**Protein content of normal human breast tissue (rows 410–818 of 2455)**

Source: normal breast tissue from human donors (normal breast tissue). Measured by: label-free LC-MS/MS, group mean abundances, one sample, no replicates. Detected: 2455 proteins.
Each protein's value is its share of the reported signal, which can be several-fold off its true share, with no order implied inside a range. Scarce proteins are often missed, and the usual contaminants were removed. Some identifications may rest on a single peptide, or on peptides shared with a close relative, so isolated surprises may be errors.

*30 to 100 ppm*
Gene	Protein
A0A2R8Y3M9	Complement factor I
ABHD5	1-acylglycerol-3-phosphate O-acyltransferase ABHD5
ABRACL	Costars family protein ABRACL
ACLY	ATP-citrate synthase
ACOT2	Acyl-coenzyme A thioesterase 2, mitochondrial
ADIRF	Adipogenesis regulatory factor
AGR2	Anterior gradient protein 2 homolog
AHCY	Adenosylhomocysteinase
AK2	Adenylate kinase 2, mitochondrial
AKAP12	A-kinase anchor protein 12
AKR1B1	Aldo-keto reductase family 1 member B1
ALDH1L1	Cytosolic 10-formyltetrahydrofolate dehydrogenase
ALDH3A2	Aldehyde dehydrogenase
ALDH4A1	Delta-1-pyrroline-5-carboxylate dehydrogenase, mitochondrial
ALDH6A1	Methylmalonate-semialdehyde/malonate-semialdehyde dehydrogenase [acylating], mitochondrial
ALDH7A1	aldehyde dehydrogenase (NAD(+))
AMBP	Protein AMBP
ANP32B	Acidic leucine-rich nuclear phosphoprotein 32 family member B
ANPEP	Aminopeptidase N
ANXA4	Annexin A4
ANXA7	Annexin A7
APEX1	DNA repair nuclease/redox regulator APEX1
APMAP	Adipocyte plasma membrane-associated protein
APOC1	Apolipoprotein C-I
APOC3	Apolipoprotein C-III
ARF3	ADP-ribosylation factor 3
ARHGDIA	Rho GDP-dissociation inhibitor 1
ARPC1B	Actin-related protein 2/3 complex subunit 1B
ARPC2	Actin-related protein 2/3 complex subunit 2
ATIC	Bifunctional purine biosynthesis protein ATIC
ATL3	Atlastin-3
ATP1A1	Sodium/potassium-transporting ATPase subunit alpha-1
ATP5F1D	ATP synthase F(1) complex subunit delta, mitochondrial
ATP5PD	ATP synthase peripheral stalk subunit d, mitochondrial
BCAP31	B-cell receptor-associated protein 31
BLVRA	Biliverdin reductase A
C1QBP	Complement component 1 Q subcomponent-binding protein, mitochondrial
C1QC	Complement C1q subcomponent subunit C
C1S	Complement C1s subcomponent
C5	Complement C5
C8A	Complement C8 alpha chain
C9	Complement component C9
CALD1	Caldesmon
CAPG	Macrophage-capping protein
CAPN2	Calpain-2 catalytic subunit
CAPZA2	F-actin-capping protein subunit alpha-2
CCT4	T-complex protein 1 subunit delta
CCT5	T-complex protein 1 subunit epsilon
CCT6A	T-complex protein 1 subunit zeta
CCT8	T-complex protein 1 subunit theta
CD14	Monocyte differentiation antigen CD14
CD47	Leukocyte surface antigen CD47
CD59	CD59 glycoprotein
CD81	CD81 molecule
CKAP4	Cytoskeleton-associated protein 4
CLIC4	Chloride intracellular channel protein 4
CLU	Clusterin
CNDP2	Cytosolic non-specific dipeptidase
CNN2	Calponin
COL1A1	Collagen alpha-1(I) chain
COPA	Coatomer subunit alpha
CORO1A	Coronin-1A
COX4I1	Cytochrome c oxidase subunit 4 isoform 1, mitochondrial
COX5A	Cytochrome c oxidase subunit 5A, mitochondrial
CPNE3	Copine-3
CRABP2	Cellular retinoic acid-binding protein 2
CRIP1	Cysteine-rich protein 1
CTNNA1	Catenin alpha-1
CTNNB1	Catenin beta 1
CTNND1	Catenin delta-1
CTSB	Cathepsin B
CTSG	Cathepsin G
CYC1	Cytochrome c1, heme protein, mitochondrial
CYFIP1	Cytoplasmic FMR1-interacting protein 1
CZIB	CXXC motif containing zinc binding protein
DARS1	Aspartate--tRNA ligase, cytoplasmic
DDOST	Dolichyl-diphosphooligosaccharide--protein glycosyltransferase 48 kDa subunit
DDX1	ATP-dependent RNA helicase DDX1
DENND4B	DENN domain-containing protein 4B
DHX9	ATP-dependent RNA helicase A
DLAT	Dihydrolipoyllysine-residue acetyltransferase component of pyruvate dehydrogenase complex, mitochondrial
DLD	Dihydrolipoyl dehydrogenase, mitochondrial
DSTN	Destrin
DYNLL1	Dynein light chain 1, cytoplasmic
E5RI56	S-phase kinase-associated protein 1
ECH1	Delta(3,5)-Delta(2,4)-dienoyl-CoA isomerase, mitochondrial
EEF1B2	Elongation factor 1-beta
EEF1D	Eukaryotic translation elongation factor 1 delta
EHD1	EH domain containing 1
EIF3L	Eukaryotic translation initiation factor 3 subunit L
ERAP1	Endoplasmic reticulum aminopeptidase 1
ERP29	Endoplasmic reticulum resident protein 29
FAH	Fumarylacetoacetase
FBL	rRNA 2'-O-methyltransferase fibrillarin
FBLN1	Fibulin-1
FERMT2	Fermitin family homolog 2
FH	Fumarate hydratase, mitochondrial
FMOD	Fibromodulin
FOXK1	Forkhead box protein K1
FUS	FUS RNA binding protein
G6PD	Glucose-6-phosphate 1-dehydrogenase
GAA	Lysosomal alpha-glucosidase
GBP4	Guanylate-binding protein 4
GLOD4	Glyoxalase domain-containing protein 4
GNB1	Guanine nucleotide-binding protein G(I)/G(S)/G(T) subunit beta-1
GOT2	Aspartate aminotransferase, mitochondrial
GPX3	Glutathione peroxidase 3
GPX4	Phospholipid hydroperoxide glutathione peroxidase GPX4
GRIPAP1	GRIP1 associated protein 1
GRN	Progranulin
GSTK1	Glutathione S-transferase kappa 1
GSTM2	Glutathione S-transferase
GSTO1	Glutathione S-transferase omega-1
GSTT1	Glutathione S-transferase theta-1
H2BC11	Histone H2B type 1-J
H3BN98	40S ribosomal protein S15a
H3BNC9	40S ribosomal protein S17
H3C15	Histone H3.2
HEATR1	HEAT repeat-containing protein 1
HIBADH	3-hydroxyisobutyrate dehydrogenase, mitochondrial
HINT1	Adenosine 5'-monophosphoramidase HINT1
HK1	Hexokinase-1
HMCN1	Hemicentin-1
HNRNPAB	Heterogeneous nuclear ribonucleoprotein A/B
HNRNPF	Heterogeneous nuclear ribonucleoprotein F
HNRNPH1	Heterogeneous nuclear ribonucleoprotein H1
HNRNPL	Heterogeneous nuclear ribonucleoprotein L
HNRNPM	Heterogeneous nuclear ribonucleoprotein M
HNRNPR	Heterogeneous nuclear ribonucleoprotein R
HNRNPUL1	Heterogeneous nuclear ribonucleoprotein U-like protein 1
HNRNPUL2	Heterogeneous nuclear ribonucleoprotein U-like protein 2
HSD17B10	3-hydroxyacyl-CoA dehydrogenase type-2
HSDL2	Hydroxysteroid dehydrogenase-like protein 2
IDH3A	Isocitrate dehydrogenase [NAD] subunit alpha, mitochondrial
IGHG4	Immunoglobulin heavy constant gamma 4
IGHV2-5	Immunoglobulin heavy variable 2-5
IGHV4-34	Immunoglobulin heavy variable 4-34
IGKV1-5	Immunoglobulin kappa variable 1-5
IGKV2D-24	Probable non-functional immunoglobulin kappa variable 2D-24
IGKV2D-29	Immunoglobulin kappa variable 2D-29
IGKV3-15	Immunoglobulin kappa variable 3-15
IGKV3D-11	Immunoglobulin kappa variable 3D-11
IGLV1-47	Immunoglobulin lambda variable 1-47
IGLV7-46	Immunoglobulin lambda variable 7-46
IKBIP	Inhibitor of nuclear factor kappa-B kinase-interacting protein
ILF2	Interleukin enhancer-binding factor 2
ILF3	Interleukin enhancer-binding factor 3
ILK	Integrin-linked protein kinase
IMMT	MICOS complex subunit MIC60
ITGB4	Integrin beta-4
JUP	Junction plakoglobin
KCTD12	BTB/POZ domain-containing protein KCTD12
KTN1	Kinectin
LAMP1	Lysosome-associated membrane glycoprotein 1
LAMP2	Lysosome-associated membrane glycoprotein 2
LAP3	Cytosol aminopeptidase
LMNB1	Lamin-B1
LRG1	Leucine-rich alpha-2-glycoprotein
LRPPRC	Leucine rich pentatricopeptide repeat containing
MAOB	Amine oxidase [flavin-containing] B
MAP4	Microtubule-associated protein
MGST3	Microsomal glutathione S-transferase 3
MTCH2	Mitochondrial carrier homolog 2
MVP	Major vault protein
MYL12A	Myosin light chain 12A
NAMPT	Nicotinamide phosphoribosyltransferase
NDUFA9	NADH dehydrogenase [ubiquinone] 1 alpha subcomplex subunit 9, mitochondrial
NDUFAB1	Acyl carrier protein, mitochondrial
NDUFS1	NADH-ubiquinone oxidoreductase 75 kDa subunit, mitochondrial
NDUFV2	NADH dehydrogenase [ubiquinone] flavoprotein 2, mitochondrial
NEDD8	Ubiquitin-like protein NEDD8
NHERF1	Na(+)/H(+) exchange regulatory cofactor NHE-RF1
NID2	Nidogen-2
NUMBL	Numb-like protein
NUTF2	Nuclear transport factor 2
OTUB1	Ubiquitin thioesterase OTUB1
PA2G4	Proliferation-associated protein 2G4
PABPC1	Polyadenylate-binding protein 1
PAFAH1B2	Platelet-activating factor acetylhydrolase IB subunit alpha2
PC	Pyruvate carboxylase, mitochondrial
PCBP2	Poly(rC)-binding protein 2
PCMT1	Protein-L-isoaspartate (D-aspartate) O-methyltransferase
PCOLCE	Procollagen C-endopeptidase enhancer 1
PCYOX1	Prenylcysteine oxidase 1
PDCD4	Programmed cell death protein 4
PDCD6	Programmed cell death protein 6
PDCD6IP	Programmed cell death 6-interacting protein
PDIA4	Protein disulfide-isomerase A4
PDLIM1	PDZ and LIM domain protein 1
PDXK	Pyridoxal kinase
PEA15	Astrocytic phosphoprotein PEA-15
PEDS1-UBE2V1	HCG2044781
PFKL	ATP-dependent 6-phosphofructokinase, liver type
PGLS	6-phosphogluconolactonase
PGLYRP2	N-acetylmuramoyl-L-alanine amidase
PGRMC2	Membrane-associated progesterone receptor component 2
PHETA1	Sesquipedalian-1
PLIN3	Perilipin-3
PLS3	Plastin-3
PON1	Serum paraoxonase/arylesterase 1
PPA1	Inorganic pyrophosphatase
PRKACA	cAMP-dependent protein kinase
PRKCSH	Glucosidase 2 subunit beta
PRKDC	DNA-dependent protein kinase catalytic subunit
PROCR	Endothelial protein C receptor
PRPF8	Pre-mRNA-processing-splicing factor 8
PSMA5	Proteasome subunit alpha type-5
PSMC3	26S proteasome regulatory subunit 6A
PSME2	Proteasome activator subunit 2
RAB14	Ras-related protein Rab-14
RAB18	Ras-related protein Rab-18
RAB5C	Ras-related protein Rab-5C
RAC1	Rac family small GTPase 1
RAD23B	UV excision repair protein RAD23 homolog B
RALB	Ras-related protein Ral-B
RAN	GTP-binding nuclear protein Ran
RBMX	RNA-binding motif protein, X chromosome
RBP4	Retinol-binding protein 4
REPIN1	Replication initiator 1
RETSAT	All-trans-retinol 13,14-reductase
RO60	RNA-binding protein RO60
RPL10	Large ribosomal subunit protein uL16
RPL10A	Large ribosomal subunit protein uL1
RPL12	Large ribosomal subunit protein uL11
RPL13	Large ribosomal subunit protein eL13
RPL14	Large ribosomal subunit protein eL14
RPL17-C18orf32	60S ribosomal protein L17
RPL23	Large ribosomal subunit protein uL14
RPL24	Large ribosomal subunit protein eL24
RPL27	Large ribosomal subunit protein eL27
RPL3	Large ribosomal subunit protein uL3
RPL35	Large ribosomal subunit protein uL29
RPL38	Large ribosomal subunit protein eL38
RPL4	Large ribosomal subunit protein uL4
RPL6	Large ribosomal subunit protein eL6
RPL7A	Large ribosomal subunit protein eL8
RPLP0	Large ribosomal subunit protein uL10
RPS15	40S ribosomal protein S15
RPS2	Small ribosomal subunit protein uS5
RPS20	Small ribosomal subunit protein uS10
RPS3A	Small ribosomal subunit protein eS1
RPS5	Ribosomal protein S5
RPS7	Small ribosomal subunit protein eS7
RPS9	Small ribosomal subunit protein uS4
RRAS	Ras-related protein R-Ras
RRBP1	Ribosome-binding protein 1
RSU1	Ras suppressor protein 1
RTCB	RNA-splicing ligase RtcB homolog
RUVBL1	RuvB-like 1
S100A13	Protein S100-A13
SAA2-SAA4	SAA2-SAA4 readthrough
SAMHD1	Deoxynucleoside triphosphate triphosphohydrolase SAMHD1
SAR1A	Small COPII coat GTPase SAR1A
SARS1	serine--tRNA ligase
SCARB2	Lysosome membrane protein 2
SEC31A	SEC31 homolog A, COPII coat complex component
SEPTIN11	Septin
SERPINA7	Thyroxine-binding globulin
SFN	14-3-3 protein sigma
SFPQ	Splicing factor proline and glutamine rich
SFRP1	Secreted frizzled-related protein 1
SH3BGRL	Adapter SH3BGRL
SLC25A3	Phosphate carrier protein, mitochondrial
SNCG	Gamma-synuclein
SND1	Staphylococcal nuclease domain-containing protein 1
SNRPB	Small nuclear ribonucleoprotein-associated proteins B and B'
SNRPD3	Small nuclear ribonucleoprotein Sm D3
SNRPE	Small nuclear ribonucleoprotein E
SNX5	Sorting nexin-5
SPARC	SPARC
SPG11	Spatacsin
SQOR	Sulfide:quinone oxidoreductase, mitochondrial
SRSF1	Serine/arginine-rich splicing factor 1
SRSF3	Serine/arginine-rich splicing factor 3
SSB	Lupus La protein
SSH2	protein-serine/threonine phosphatase
STIP1	Stress-induced-phosphoprotein 1
SUB1	Activated RNA polymerase II transcriptional coactivator p15
SYPL1	Synaptophysin like 1
TCP1	T-complex protein 1 subunit alpha
THBS1	Thrombospondin-1
TMEM109	Voltage-gated monoatomic cation channel TMEM109
TPD52L2	TPD52 like 2
TPM2	Beta tropomyosin isoform
TPM3	Tropomyosin 3
TPSB2	Tryptase beta 2
TUBB4B	Tubulin beta-4B chain
TYMP	Thymidine phosphorylase
UGDH	UDP-glucose 6-dehydrogenase
UQCR10	Cytochrome b-c1 complex subunit 9
VAPA	Vesicle-associated membrane protein-associated protein A
VCAN	Versican core protein
VTN	Vitronectin
WARS1	Tryptophan--tRNA ligase, cytoplasmic

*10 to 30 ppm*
Symbol	Description
ABI3BP	ABI family member 3 binding protein
ACADSB	Short/branched chain specific acyl-CoA dehydrogenase, mitochondrial
ACTR1A	Alpha-centractin
ACTR2	Actin-related protein 2
AEBP1	Adipocyte enhancer-binding protein 1
AIFM1	Apoptosis-inducing factor 1, mitochondrial
AK1	Adenylate kinase isoenzyme 1
AK4	Adenylate kinase 4, mitochondrial
AP2B1	AP-2 complex subunit beta
APRT	Adenine phosphoribosyltransferase
ARCN1	Coatomer subunit delta
ARMC1	Armadillo repeat-containing protein 1
ARPC5	Actin-related protein 2/3 complex subunit 5
ATP5F1C	ATP synthase F(1) complex subunit gamma, mitochondrial
ATP5PF	ATP synthase peripheral stalk subunit F6, mitochondrial
ATP6V1A	V-type proton ATPase catalytic subunit A
C1QB	Complement C1q B chain
C1R	Complement C1r
CAST	Calpastatin
CCT7	T-complex protein 1 subunit eta
CD9	Tetraspanin
CDH13	Cadherin-13
CKB	Creatine kinase B-type
CMPK1	UMP-CMP kinase
CNN3	Calponin-3
COL15A1	Collagen alpha-1(XV) chain
COL1A2	Collagen alpha-2(I) chain
COPB1	Coatomer subunit beta
COPG1	Coatomer subunit gamma-1
CORO1C	Coronin-1C
COX5B	Cytochrome c oxidase subunit 5B, mitochondrial
CRIP2	Cysteine-rich protein 2
CYB5R1	NADH-cytochrome b5 reductase 1
DCTN1	Dynactin subunit 1
DCXR	L-xylulose reductase
E7ENQ6	NADH dehydrogenase [ubiquinone] 1 alpha subcomplex subunit 13
ECHDC1	Ethylmalonyl-CoA decarboxylase 1
ECI1	Enoyl-CoA delta isomerase 1, mitochondrial
EFEMP1	EGF-containing fibulin-like extracellular matrix protein 1
EIF3A	Eukaryotic translation initiation factor 3 subunit A
EIF3M	Eukaryotic translation initiation factor 3 subunit M
ERMP1	Endoplasmic reticulum metallopeptidase 1
ERP44	Endoplasmic reticulum resident protein 44
ETFA	Electron transfer flavoprotein subunit alpha
FOXK2	Forkhead box protein K2
FTL	Ferritin light chain
GATD3B	Putative glutamine amidotransferase-like class 1 domain-containing protein 3B, mitochondrial
GBP1	Guanylate-binding protein 1
GGT5	Glutathione hydrolase 5 proenzyme
H1-5	Histone H1.5
H2AC21	Histone H2A type 2-B
HLA-DRA	HLA class II histocompatibility antigen, DR alpha chain
HMGB1	High mobility group protein B1
HSD17B12	Very-long-chain 3-oxoacyl-CoA reductase
HSPA12A	Heat shock protein family A (Hsp70) member 12A
IARS2	Isoleucine--tRNA ligase, mitochondrial
IFI16	Gamma-interferon-inducible protein 16
IGHV3-49	Immunoglobulin heavy variable 3-49
IQGAP2	Ras GTPase-activating-like protein IQGAP2
LMAN2	Vesicular integral-membrane protein VIP36
LRRC59	Leucine-rich repeat-containing protein 59
LSM4	U6 snRNA-associated Sm-like protein LSm4
MAL2	Protein MAL2
MAPK3	Mitogen-activated protein kinase 3
MAPRE1	Microtubule-associated protein RP/EB family member 1
MTHFD1	C-1-tetrahydrofolate synthase, cytoplasmic
MYH10	Myosin heavy chain 10
NAGK	N-acetyl-D-glucosamine kinase
NDUFA6	NADH dehydrogenase [ubiquinone] 1 alpha subcomplex subunit 6
NDUFB10	NADH dehydrogenase [ubiquinone] 1 beta subcomplex subunit 10
NDUFS3	NADH dehydrogenase [ubiquinone] iron-sulfur protein 3, mitochondrial
NUMA1	Nuclear mitotic apparatus protein 1
OLFML3	Olfactomedin-like protein 3
PALLD	Palladin
PALM	Paralemmin-1
PGM2	Phosphopentomutase
PNP	Purine nucleoside phosphorylase
PSMA1	Proteasome subunit alpha type-1
PSMA4	Proteasome subunit alpha type-4
PSMA6	Proteasome subunit alpha type
PSMA7	Proteasome subunit alpha type-7
PSMB1	Proteasome subunit beta type-1
PSMD11	26S proteasome non-ATPase regulatory subunit 11
PSMD2	26S proteasome non-ATPase regulatory subunit 2
RAB1B	Ras-related protein Rab-1B
RARS1	Arginine--tRNA ligase, cytoplasmic
RPL11	Large ribosomal subunit protein uL5
RPL15	Large ribosomal subunit protein eL15
RPL7	Large ribosomal subunit protein uL30
RPS6	Small ribosomal subunit protein eS6
RRAS2	Ras-related protein R-Ras2
SEC22B	Vesicle-trafficking protein SEC22b
SET	SET nuclear proto-oncogene
SLC25A1	Tricarboxylate transport protein, mitochondrial
SNRNP200	U5 small nuclear ribonucleoprotein 200 kDa helicase
SNTB2	Beta-2-syntrophin
SNX6	Sorting nexin
SPR	Sepiapterin reductase
SRI	Sorcin
SRP9	Signal recognition particle 9 kDa protein
STAT1	Signal transducer and activator of transcription
STXBP1	Syntaxin-binding protein 1
SUCLA2	Succinate--CoA ligase
SUCLG2	Succinate--CoA ligase [GDP-forming] subunit beta, mitochondrial
THRAP3	Thyroid hormone receptor-associated protein 3
TNC	Tenascin
TNPO1	Transportin-1
TRIM28	Transcription intermediary factor 1-beta
TUBB4A	Tubulin beta-4A chain
UBE2L3	Ubiquitin-conjugating enzyme E2 L3
UGGT1	UDP-glucose:glycoprotein glucosyltransferase 1
UQCRH	Cytochrome b-c1 complex subunit 6, mitochondrial
USP5	Ubiquitin carboxyl-terminal hydrolase 5
VPS35	Vacuolar protein sorting-associated protein 35
XPO1	Exportin-1